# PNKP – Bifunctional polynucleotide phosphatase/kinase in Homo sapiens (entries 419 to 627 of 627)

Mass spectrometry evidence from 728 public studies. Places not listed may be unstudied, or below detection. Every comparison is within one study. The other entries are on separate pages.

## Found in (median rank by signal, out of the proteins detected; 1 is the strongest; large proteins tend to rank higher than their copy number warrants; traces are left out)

- vertebra  no. 3500 of 5700 (1 study)
- SK-N-BE(2)-C cells  no. 3200 of 4700 (1 study)
- HPAF-II cells  no. 3300 of 4900 (1 study)
- kidney  no. 3500 of 5400 (2 studies, 3100 to 3800)
- cholangiocytes  no. 4100 of 7500 (1 study)
- SD-1 cells  no. 3600 of 5700 (1 study)
- skull  no. 3400 of 5100 (1 study)
- LNCaP cells  no. 3900 of 6600 (3 studies, 3400 to 4600)
- anterior lens capsule  no. 3500 of 5500 (1 study)
- myotubes  no. 3300 of 4800 (1 study)
- kidney tubulointerstitium  no. 4000 of 6800 (1 study)
- iPSC-derived myoblasts  no. 3600 of 5700 (1 study)
- Burkitt lymphoma tumor  no. 3400 of 4900 (1 study)
- pelvis bone marrow  no. 3600 of 5500 (1 study)
- T47D cells  no. 3700 of 5800 (2 studies, 2800 to 4600)
- HAP1 cells  no. 4400 of 8100 (4 studies, 3900 to 6500)
- RCC4 cells  no. 3900 of 6300 (1 study)
- craniopharyngioma  no. 3500 of 5300 (1 study)
- colon goblet cells  no. 4100 of 6800 (1 study)
- MRC-5 cells  no. 3800 of 5900 (1 study)
- prefrontal cortex  no. 4600 of 8500 (1 study)
- Panc 10.05 cells  no. 3700 of 5500 (1 study)
- jejunal enterocytes  no. 3900 of 6200 (1 study)
- H1299 cells  no. 4300 of 7500 (2 studies, 3900 to 4700)
- AC16 cells  no. 4000 of 6500 (2 studies, 3800 to 4100)
- MRC-5 cells (Homo sapiens with Simian adenovirus Y25 with Severe acute respiratory syndrome coronavirus 2)  no. 3900 of 5900 (1 study)
- KG-1 cells  no. 4000 of 6000 (1 study)
- proximal tubular epithelial cells  no. 4100 of 6400 (1 study)
- SIG-M5 cells  no. 3900 of 5800 (1 study)
- microglia  no. 4400 of 7200 (1 study)
- NCI-H1975 cells  no. 4600 of 7900 (1 study)
- head and neck squamous cell carcinoma tumor  no. 5000 of 9200 (1 study)
- pericytes  no. 4200 of 6500 (1 study)
- pericytes (Homo sapiens with Severe acute respiratory syndrome coronavirus 2)  no. 4200 of 6500 (1 study)
- pericytes (Homo sapiens with Human immunodeficiency virus 1 with Severe acute respiratory syndrome coronavirus 2)  no. 4300 of 6500 (1 study)
- PANC-1 cells  no. 4900 of 8200 (2 studies, 4800 to 4900)
- PEO1 cells  no. 4300 of 6300 (1 study)
- VL-17A cells  no. 4200 of 6100 (1 study)
- dermal fibroblasts  no. 4300 of 6400 (3 studies, 2400 to 4500)
- 2-cell embryo  no. 4200 of 6100 (1 study)
- cultured breast cell line  no. 4600 of 6900 (1 study)
- GP2d cells  no. 4500 of 6700 (1 study)
- organotypic epidermis  no. 4500 of 6700 (1 study)
- jejunal mucosa  no. 4400 of 6400 (1 study)
- intestinal organoid monolayers (Homo sapiens with microbial community)  no. 4400 of 6300 (1 study)
- white matter  no. 4600 of 6900 (1 study)
- KBM-7 cells  no. 4900 of 7500 (1 study)
- GSC456 glioblastoma stem cells  no. 4700 of 7000 (1 study)
- N/TERT-1 keratinocytes  no. 4700 of 6900 (1 study)
- skin organoid epidermis  no. 4900 of 7100 (1 study)

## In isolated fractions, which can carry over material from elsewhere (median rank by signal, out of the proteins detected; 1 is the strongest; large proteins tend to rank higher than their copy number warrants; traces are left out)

- HL-60 cells, nucleus  no. 510 of 1900 (1 study)
- glioblastoma cells, mitochondria-associated membranes  no. 1200 of 7500 (1 study)
- HEK293F cells, nucleus  no. 1000 of 5100 (1 study)
- HEK293 cells, chromatin  no. 1000 of 4500 (1 study)
- RPE1 cells, chromatin  no. 1300 of 4600 (1 study)
- fibroblasts, nucleus (Homo sapiens with Murine respirovirus)  no. 1600 of 6600 (1 study)
- fibroblasts, nucleus  no. 1600 of 6600 (1 study)
- MDA-MB-231 cells, nucleus  no. 1300 of 4600 (1 study)
- engineered vascular tissue, ECM-enriched extract (guanidine)  no. 2100 of 7800 (1 study)
- IMR-90 cells, insoluble fraction  no. 2100 of 7300 (1 study)

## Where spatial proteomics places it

- nucleus  U2OS cells, NCI-H1568 cells, NCI-H1975 cells, NCI-H2009 cells, HEK293 cells, SGBS preadipocytes
- chromatin  U2OS cells, THP-1 cells, CFBE41o- cells, A549 cells
- nucleosol  HCC827 cells, MCF7 cells, NCI-H322 cells

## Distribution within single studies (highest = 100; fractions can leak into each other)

- SK-BR-3 cells 100, LCC2 cells 70, MCF7 cells 70, HCC1954 cells 69, down to HCC1569 cells 45
- HCC38 cells 100, CAL-51 cells 79, BT-20 cells 78, HCC1143 cells 75, down to MDA-MB-157 cells 34
- HCC1937 cells 100, MDA-MB-453 cells 87, MDA-MB-468 cells 79, MDA-MB-231 cells 75, down to HCC1599 cells 44
- embryoid bodies 100, induced pluripotent stem cells 70, foreskin fibroblasts 54
- HT-29 cells 100, induced pluripotent stem cells 85, RKO cells 57
- SET-2 cells 100, MV4-11 cells 93, KG-1a cells 72, HEL92.1.7 cells 72, down to SKM-1 cells 16
- A375 cells 100, RPMI-7951 cells 97, SK-MEL-1 cells 87, G-361 cells 84, down to SK-MEL-3 cells 41
- TT cells 100, COR-L24 cells 84, SU.86.86 cells 44, KYSE-270 cells 2
- Jurkat cells 100, SK-N-AS cells 97, CAL-33 cells 53, HEK293T cells 40
- stromal vascular fraction 100
- RPE1 cells 100, U2OS cells 60, HCT116 cells 36, HEK293T cells 28
- Hep3B cells 100, PLC/PRF/5 cells 63, HLF cells 61, Huh7 cells 56, down to PH5CH hepatocytes 21
- SK-MEL-147 cells 100, SK-MEL-2 cells 87, K562 cells 79, LPS141 cells 69, down to NCI-H2030 cells 33
- HPAC cells 100, MIA PaCa-2 cells 39, SW1990 cells 36, Panc 10.05 cells 30, down to AsPC-1 cells 14
- Hep3B cells 100, PLC/PRF/5 cells 63, HLF cells 61, Huh7 cells 56, down to PH5CM-LTb1 cells 13
- fractions of neural stem cells: nucleus 100, whole 23, cytosol 15
- fractions of HEK293T cells: whole 100, microsomes 92, REEP5-positive ER membrane vesicles 32
- fractions of HEK293T cells: whole 100, microsomes 85, SEC61b-positive ER membrane vesicles 40
- fractions of MDA-MB-231 cells: small extracellular vesicles 100, blebbisomes 28, motile vesicles 25

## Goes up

- ZDHHC9 knockdown vs control shRNA — human 143B osteosarcoma cells — 1.8x (n=3)
- 22Rv1 prostate cancer cells vs benign RWPE-1 cells, both in MEM — human 22Rv1 prostate cancer cells vs human RWPE-1 benign prostate epithelial cells — 1.7x (n=3)
- PTGES3 CRISPRi knockdown vs control sgRNA — human 22Rv1 prostate cancer cells expressing CRISPRi — 1.9x (n=3)
- lavender essential oil (30 ug/ml, 48 h) vs DMSO — human BeWo b30 placental choriocarcinoma cells — quantified only in Lavender oil (n=4)
- 3D culture vs 2D culture — human C3A hepatocellular carcinoma cells — 1.7x (n=3)
- Torin vs DMSO — cultured human cells (FamB set) — 1.3x (n=4)
- embryoid bodies vs iPSCs — embryoid bodies differentiated from human hi12 iPSCs vs human hi12 induced pluripotent stem cells — 1.4x (n=3)
- heat shock vs control — crude chromatin fraction of human HEK293 cells — 2.8x (n=3)
- heat shock followed by recovery vs control — crude chromatin fraction of human HEK293 cells — 2.1x (n=3)
- ATP5F1B knockout vs wild type — human HEK293 cells — 1.5x (n=3)
- DMAC1 knockout vs wild type — human HEK293T cells — 1.8x (n=3)
- NDUFA8 knockout vs wild type — human HEK293T cells — 1.9x (n=3)
- PSTK knockout vs wild type — human HT-1080 cells — 2.9x (n=5)
- iPSC 201B7 vs parental dermal fibroblasts — human induced pluripotent stem cells 201B7 vs human dermal fibroblasts HDF1388 in culture — 2.4x (n=3)
- JC polyomavirus infection (day 28) vs mock infection — small extracellular vesicles from the supernatant of human iPSC-derived astrocytes — 2.8x (n=4)
- imatinib-resistant ImR vs parental K562, both drug-free — human K562 chronic myeloid leukemia cells and their imatinib-resistant derivative ImR — 1.4x (n=4)
- lung tumor vs normal tumor-adjacent tissue — lung tissue of non-small cell lung cancer patients — 1.6x (n=25)
- MDA-MB-231 triple-negative breast cancer cells vs non-tumorigenic MCF-10A cells — human MDA-MB-231 breast cancer cells vs human MCF-10A breast epithelial cells — 3.1x (n=9)
- 5 uM brequinar (24 h) vs DMSO — human PaTu-8988T pancreatic cancer cells — 1.3x (n=3)
- PC3 prostate cancer cells vs benign RWPE-1 cells, both in MEM — human PC3 prostate cancer cells vs human RWPE-1 benign prostate epithelial cells — 2x (n=3)
- palbociclib 6 days vs 2 days — human RPE1 cells arrested in G1 with palbociclib — 1.6x (n=3)
- retinoic acid (7 days) vs vehicle — human SH-SY5Y neuroblastoma cells — 1.5x (n=3)
- retinoic acid then retinoic acid plus TPA in 10% FBS for 6 days vs undifferentiated — human SH-SY5Y neuroblastoma cells — 1.5x (n=3)
- H2O2 (60 min) vs untreated — chromatin fraction of human U2OS cells — 1.9x (n=4)

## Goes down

- 6 Gy irradiation (48 h) vs untreated, in PBRM1 knockout cells — human 1BR3-hTERT immortalized fibroblasts — 1.4x (n=2)
- CR-1-31-B (10 nM, 36 h) vs DMSO — human A375 melanoma cells — 1.8x (n=4)
- CR-1-31-B (10 nM, 36 h) vs DMSO — BRAF-inhibitor-resistant human A375R melanoma cells selected with PLX4032 — 1.5x (n=4)
- EBV infection (4 days) vs uninfected — primary B cells isolated from human peripheral blood and cultured — 1.5x (n=3)
- EBV infection (7 days) vs uninfected — primary B cells isolated from human peripheral blood and cultured — 1.7x (n=3)
- EBV infection (14 days) vs uninfected — primary B cells isolated from human peripheral blood and cultured — 1.8x (n=3)
- EBV infection (28 days) vs uninfected — primary B cells isolated from human peripheral blood and cultured — 1.5x (n=3)
- SARS-CoV infection vs mock, both vehicle-treated — primary normal human bronchial epithelial cells (NHBE) grown in culture — 1.6x (n=6)
- SARS-CoV-2 infection vs mock, both vehicle-treated — primary normal human bronchial epithelial cells (NHBE) grown in culture — 1.7x (n=6)
- day 70 vs day 0 of differentiation — human cerebral organoids derived from stem cells — 1.5x (n=4)
- day 120 vs day 0 of differentiation — human cerebral organoids derived from stem cells — 1.5x (n=4)
- cortical organoids (IDMA medium) vs undifferentiated iPSCs — 10-week cortical organoids differentiated from human induced pluripotent stem cells vs human induced pluripotent stem cells (UCLiOO017-A-1 line) — 2.4x (n=3)
- cortical organoids (BrainPhys medium) vs undifferentiated iPSCs — 10-week cortical organoids differentiated from human induced pluripotent stem cells vs human induced pluripotent stem cells (UCLiOO017-A-1 line) — 5.2x (n=3)
- 120 days of differentiation vs undifferentiated stem cells — human neocortex-derived neuroepithelial stem cell cultures — 2x (n=2)
- chronic heat stress 39 °C for 1 day vs 37 °C, wild type — human HEK293T cells — 1.7x (n=3)
- chronic heat stress 39 °C for 4 days vs 37 °C, wild type — human HEK293T cells — 1.7x (n=3)
- chronic heat stress 39 °C for 4 days vs 37 °C, Hsp90α knockout — human HEK293T cells — 1.6x (n=3)
- elesclomol with CuCl2 vs vehicle (DMSO) — human HT-1080 fibrosarcoma cells — 1.4x (n=3)
- serum starvation (0.01% FBS, 1 day) vs complete medium — proliferative early-passage human IMR90 lung fibroblasts — 1.5x (n=3)
- Ngn2-induced neurons (18 days) vs hiPSCs — human hiPSC-derived Ngn2-induced neurons vs human hiPSCs — 2.1x (n=2)
- day 4 vs day 0 of neuronal differentiation — H9 human embryonic stem cells differentiating into induced neurons by NGN2 induction — 1.5x (n=2)
- day 6 vs day 0 of neuronal differentiation — H9 human embryonic stem cells differentiating into induced neurons by NGN2 induction — 1.6x (n=2)
- day 8 vs day 0 of neuronal differentiation — H9 human embryonic stem cells differentiating into induced neurons by NGN2 induction — 1.8x (n=2)
- day 10 vs day 0 of neuronal differentiation — H9 human embryonic stem cells differentiating into induced neurons by NGN2 induction — 1.7x (n=2); this study has 2 more such comparisons
- 9 days of differentiation vs undifferentiated iPSCs — human iPSC-derived NGN2-induced glial-free excitatory neurons (igNeurons) differentiated from iPSCs — 2.8x (n=3)
- day 40 neurons vs undifferentiated iPSCs — human iPSC-derived NGN2-induced glial-free excitatory neurons (igNeurons) differentiated from iPSCs — 3.7x (n=3)
- day 60 vs day 5 of maturation, cTnC D65A mutant — human iPSC-derived cardiomyocytes — 2.1x (n=3)
- iPSC-derived endothelial cells (day 21) vs undifferentiated iPSCs — human iPSC-derived endothelial cells vs human induced pluripotent stem cells — 1.9x (n=3)
- day 10 of neuronal differentiation vs undifferentiated iPSCs — human KOLF2.1J iPSCs differentiated into neurons in culture — 1.6x (n=5)
- day 14 of neuronal differentiation vs undifferentiated iPSCs — human KOLF2.1J iPSCs differentiated into neurons in culture — 1.9x (n=5)
- day 21 of neuronal differentiation vs undifferentiated iPSCs — human KOLF2.1J iPSCs differentiated into neurons in culture — 1.9x (n=5)
- day 28 of neuronal differentiation vs undifferentiated iPSCs — human KOLF2.1J iPSCs differentiated into neurons in culture — 2.7x (n=5)
- day 4 of differentiation vs day 0 iPSCs — human Ff-I01 iPSCs differentiated into hepatocyte-like cells in 2D culture — 1.6x (n=2)
- day 7 of differentiation vs day 0 iPSCs — human Ff-I01 iPSCs differentiated into hepatocyte-like cells in 2D culture — 1.7x (n=3)
- day 9 of differentiation vs day 0 iPSCs — human Ff-I01 iPSCs differentiated into hepatocyte-like cells in 2D culture — 1.6x (n=3)
- day 11 of differentiation vs day 0 iPSCs — human Ff-I01 iPSCs differentiated into hepatocyte-like cells in 2D culture — 1.6x (n=3); this study has 3 more such comparisons
- basal-out suspension culture vs Matrigel culture, both in differentiation medium for 6 days — human jejunal enteroids derived from adult stem cells — 1.7x (n=4)
- apical-out suspension culture vs Matrigel culture, both in differentiation medium for 6 days — human jejunal enteroids derived from adult stem cells — 4.2x (n=4)
- heat shock (0 h recovery) vs mock shock — NP-40-soluble proteins of human K562 cells — 1.7x (n=3)
- heat shock (1 h recovery) vs mock shock — NP-40-soluble proteins of human K562 cells — 1.6x (n=3)
- heat shock (2 h recovery) vs mock shock — NP-40-soluble proteins of human K562 cells — 1.6x (n=3)
- lymphocyte-rich hepatocellular carcinoma vs adjacent normal tissue — formalin-fixed paraffin-embedded liver tissue from patients with hepatocellular carcinoma — 7.3x (n=13)
- doxycycline-induced expanded PABPN1 (Ala16) vs vehicle — soluble nuclear fraction of human MB135 myoblasts with inducible PABPN1 Ala16 — 1.6x (n=3)
- tamoxifen-resistant (TAMR) vs parental, both serum-starved and unstimulated — human MCF7 breast cancer cells — 1.7x (n=3)
- tamoxifen-resistant (TAMR) cells with 4-hydroxytamoxifen vs parental cells in normal medium — human MCF7 breast cancer cells — 1.9x (n=3)
- PLXNB2 siRNA knockdown vs control siRNA, both as clusters — human MDA-MB-231 breast cancer cells — 1.9x (n=3)
- palbociclib (7 days) vs DMSO, in serum-containing medium — human MDA-MB-231 breast cancer cells — 1.9x (n=2)
- palbociclib (7 days) vs DMSO, serum-free medium for the last 24 h — human MDA-MB-231 breast cancer cells — 1.8x (n=3)
- radioresistant vs parental (radiosensitive) — human MDA-MB-231 triple-negative breast cancer cells — 1.7x (n=3)
- day 10 vs day 1 of differentiation, without IGF1 — primary human myotubes differentiated in culture from skeletal muscle myoblasts in serum-free medium — 1.8x (n=4)
- 500 nM brequinar (7 days) vs DMSO — human PaTu-8902 pancreatic cancer cells — 1.3x (n=3)
- 5 uM brequinar (7 days) vs DMSO — human PaTu-8902 pancreatic cancer cells — 1.8x (n=3)
- late-stage vs early-stage model — bioprinted 3D vascularized placenta barrier tissue models made from primary human trophoblasts and stroma cells — 2.4x (n=3)
- JNJ-64619178 plus indisulam (96 h) vs DMSO — human PSN1 pancreatic cancer cells — 2.2x (n=8)
- doxycycline-induced EWSR1-FLI1 knockdown vs untreated — human RD-ES Ewing sarcoma cells with doxycycline-inducible EWSR1-FLI1 shRNA — 1.8x (n=3)
- day 3 vs day 0 of neuronal induction, 3D culture — human ReNcell neural stem cells differentiated into neurons — 1.4x (n=2)
- day 8 vs day 0 of neuronal induction, 3D culture — human ReNcell neural stem cells differentiated into neurons — 1.5x (n=2)
- differentiation for 10 days vs undifferentiated, wild type — human SH-SY5Y neuroblastoma cells — 1.5x (n=3)
- MZ1-resistant vs parental — human SUM159 breast cancer cells — 1.6x (n=4)
- SW620 vs SW480 cells — human SW620 colorectal adenocarcinoma cells vs human SW480 colorectal adenocarcinoma cells — 1.4x (n=3)
- temozolomide for 6 days vs untreated — human U251 glioblastoma cells under continuous temozolomide treatment — 1.9x (n=5)
- temozolomide for 10 days vs untreated — human U251 glioblastoma cells under continuous temozolomide treatment — 1.6x (n=5)
- aging vs control — human WI-38 fibroblast cells — 2x

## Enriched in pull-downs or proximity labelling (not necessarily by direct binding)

- TCL1A antibody pull-down vs IgG isotype control — immunoprecipitates from human chronic lymphocytic leukemia cells vs immunoprecipitates from human B-cell lysates — quantified only in CLL TCL1A IP (n=3)
- BirA*-ARGLU1 pull-down vs BirA* alone, both vehicle-treated — BioID streptavidin pull-downs of BirA*-ARGLU1 from human Flp-In T-REx 293 cells vs streptavidin pull-downs of BirA* control from human Flp-In T-REx 293 cells — quantified only in ARGLU1 vehicle (n=2)
- IQGAP3 promoter region 1 DNA pull-down vs control pull-down — biotinylated DNA pull-downs from nuclear extracts of human glioblastoma stem cells — 8.4x (n=2)
- IQGAP3 promoter region 2 DNA pull-down vs control pull-down — biotinylated DNA pull-downs from nuclear extracts of human glioblastoma stem cells — 12x (n=2)
- double-stranded DNA oligomer 033 pull-down vs beads only — lysates of interferon-treated, differentiated HBV-replicating HepG2H1.3 cells, pulled down with streptavidin beads — quantified only in dsDNA 033 (n=4)
- PCAT19 antisense oligonucleotide pull-down vs scrambled oligonucleotide control — antisense-oligonucleotide pull-downs from UV-crosslinked human umbilical vein endothelial cell (HUVEC) lysate — 77x (n=6)
- TRIM24 pull-down vs IgG — RIME pull-downs from human MCF-7 cells — quantified only in MCF-7 TRIM24 (n=4)
- SMANTIS pulldown in NTC cells vs SMANTIS knockout cells — SMANTIS antisense-oligonucleotide pull-downs from UV-crosslinked human THP-1 monocytic cells — 110x (n=4)
- PARP1-GFP pull-down vs GFP alone, both UV-C irradiated — anti-GFP pull-downs from human U2OS (FRT) cells expressing GFP-tagged proteins — quantified only in PARP1, UV (n=4)

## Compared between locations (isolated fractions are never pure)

- nucleus vs cytosol, resting cells — Homo sapiens CD4+ T cells — 1.9x higher (n=3)
- foreskin fibroblasts vs H9 embryonic stem cells — Homo sapiens — 1.4x lower (n=3)
- immortalized HCMEC/D3 cells vs primary HBMVEC — Homo sapiens — 1.6x lower (n=3)
- nuclear fraction vs cytoplasmic fraction — Homo sapiens HEK293F cells — 3.5x higher (n=4)
- HepG2 cells vs PH5CH hepatocytes — Homo sapiens — 1.7x higher (n=3)
- HLE cells vs PH5CH hepatocytes — Homo sapiens — 2.6x higher (n=3)
- hiPS cells vs HEK293 cells, both carrying inducible KRAB-dCas9 — Homo sapiens — 3.3x higher (n=3)
- KURAMOCHI vs OVSAHO cells — Homo sapiens — 2.8x higher (n=6)
- MoVes vs small EVs — extracellular vesicles from human MDA-MB-231 breast cancer cells — 3.1x lower (n=3)
- nucleus vs whole cell input — human neural stem cells — 3.9x higher (n=4)
- nucleus vs cytosol — human neural stem cells — 6.2x higher (n=4)
- RKO cells vs iPSCs — Homo sapiens — 1.5x lower (n=3)

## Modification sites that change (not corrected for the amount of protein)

- S114 phosphorylation (Q96T60): monkeypox virus infection (24 h) vs mock — human foreskin fibroblast HFF-1 cells — 4.3x higher (n=5)
- S114 phosphorylation (Q96T60): lapatinib (24 h) vs DMSO — human OE19 oesophageal adenocarcinoma cells — 1.7x higher (n=3)
- S114 phosphorylation (Q96T60): cisplatin for 24 h vs untreated, V5-CT45 cells — human OVCAR5 ovarian cancer cells — 2.1x higher (n=4)
- S114 phosphorylation (Q96T60): okadaic acid vs untreated — human retinal pigment epithelial cells — 1.9x higher (n=3)
- S114 phosphorylation (Q96T60): 10 µM ALGERNON (72 h) vs untreated — human U251 glioblastoma cells — 1.7x lower (n=4)
- S126 phosphorylation (Q96T60): 10% serum (10 min) vs untreated — human DLD-1 cells — 1.7x lower (n=4)
- T111 and/or S114 and/or T122 phosphorylation (Q96T60): differentiated adipocytes (solvent) vs preadipocytes — differentiated human SGBS adipocytes at day 12 vs human SGBS preadipocytes — 2.6x higher (n=4)
- T118 phosphorylation (Q96T60): DYRK1B-SFB overexpression (doxycycline, 36 h) vs DYRK1B control line — human RPE1 epithelial cells — 1.3x lower (n=2)
- T118 phosphorylation (Q96T60): DYRK1A(WT)-SFB overexpression vs parental — human RPE-1 retinal pigment epithelial cells — 1.3x lower (n=4)
- T118 phosphorylation (Q96T60): LB-100 (4 µM, 12 h) vs untreated — human SW-480 colorectal adenocarcinoma cells — 1.6x lower (n=4)
- T118 phosphorylation (Q96T60): MRTX1257 (72 h) vs DMSO — human SW837 colorectal cancer cells — 1.3x higher (n=4)
- T118 phosphorylation (Q96T60): ETC-159 (56 h) vs vehicle — orthotopic xenograft tumours of human HPAF-II pancreatic cancer cells in NSG mice — 1.6x lower (n=5)
- T122 phosphorylation (Q96T60): 10% serum (10 min) vs untreated — human cardiac myocytes (HCM) in culture — 8.6x higher (n=4)
- T122 phosphorylation (Q96T60): cisplatin for 24 h vs untreated, V5 control cells — human OVCAR5 ovarian cancer cells — 4.2x higher (n=4)
- T122 phosphorylation (Q96T60): cisplatin for 24 h vs untreated, V5-CT45 cells — human OVCAR5 ovarian cancer cells — quantified only in CT45 cisplatin 24h (n=4)
- T122 phosphorylation (Q96T60): okadaic acid vs untreated — human retinal pigment epithelial cells — 1.5x higher (n=3)
- T122 phosphorylation (Q96T60): DYRK1A(WT)-SFB overexpression vs parental — human RPE-1 retinal pigment epithelial cells — 1.5x lower (n=4)
- T122 phosphorylation (Q96T60): kinase-dead DYRK1A(K188R)-SFB vs wild-type DYRK1A-SFB overexpression — human RPE-1 retinal pigment epithelial cells — 1.4x higher (n=4)
- T122 phosphorylation (Q96T60): SCF (8 min) vs untreated — human skin-derived mast cells cultured from skin — quantified only in SCF 8 min (n=3)